Title: Nfkbid (NF-kappa-B inhibitor delta), Mus musculus

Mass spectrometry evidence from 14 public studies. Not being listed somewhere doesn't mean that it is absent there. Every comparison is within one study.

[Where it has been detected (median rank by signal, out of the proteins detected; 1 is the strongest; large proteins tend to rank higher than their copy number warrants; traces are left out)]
• CD8+ T cells: #1700 of 5300 (4 studies, 1400 to 2600)
• T cells: #3100 of 7400 (1 study)
• activated CD4+ T cells: #2800 of 4400 (1 study)
• B cells: #3900 of 7500 (1 study)
• cytotoxic T cells: #4400 of 6800 (2 studies)

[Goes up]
• Myc knockout vs control, in splenic follicular B cells from mice, sorted and activated in culture with anti-IgM and IL-4 for 24 h: 2.6-fold (n=3)
• activated vs naive, in primary B cells from mouse lymph nodes: 1.7-fold (n=3)
• anti-CD40 (40 h) vs naive, in B cells purified from lymph nodes of adult C57BL/6 mice: 2-fold (n=3)
• anti-IgM + anti-CD40 (40 h) vs naive, in B cells purified from lymph nodes of adult C57BL/6 mice: 3.7-fold (n=3)
• anti-IgM + anti-CD40 + IL-4 (40 h) vs naive, in B cells purified from lymph nodes of adult C57BL/6 mice: 2-fold (n=3)
• anti-IgM + IL-4 (40 h) vs naive, in B cells purified from lymph nodes of adult C57BL/6 mice: 3.3-fold (n=3)
• CD3/CD28 activation for 24 h vs non-stimulated, empty vector, in primary CD4+ T cells from mice transduced with an empty vector: 13-fold (n=4)
• CD3/CD28 activation for 48 h vs non-stimulated, empty vector, in primary CD4+ T cells from mice transduced with an empty vector: 8-fold (n=4)
• CD3/CD28 stimulation for 48 h vs not stimulated, Foxk1 knockout, in CD8+ T cells from wild-type mice: 8.7-fold (n=4)
• TCR restimulation (4 h) vs unstimulated, in cytotoxic CD8+ T cells (CTL) generated in culture from P14 TCR-transgenic mouse lymphocytes: quantified only in TCR 4 h (n=3)
• anti-CD3 restimulation (4.5 h) vs IL-2 maintained unstimulated, both untreated, in mouse cytotoxic T lymphocytes (CD8+ effector T cells) expanded in culture: 3.3-fold (n=4)

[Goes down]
• TLR9 ligand added vs none, in wild-type B cells stimulated with anti-IgM and anti-CD40, in splenic CD23+ B cells from mice, purified and stimulated in vitro: 2.9-fold (n=4)
• TLR9 ligand added vs none, in Rock1 knockout B cells stimulated with anti-IgM and anti-CD40, in splenic CD23+ B cells from mice, purified and stimulated in vitro: 2.6-fold (n=4)
• PD184352 (2 uM) vs no inhibitor, both GP33-stimulated for 24 h, in CD8 T cells sorted from lymph nodes of P14 TCR-transgenic mice after in vitro peptide stimulation: 1.8-fold (n=3)
• DSS colitis day 80 vs healthy, in decellularized extracellular matrix of colon from mice: 1.7-fold (n=5)
• doxycycline (4.5 h) vs untreated, both restimulated with anti-CD3, in mouse cytotoxic T lymphocytes (CD8+ effector T cells) expanded in culture: 3.3-fold (n=4)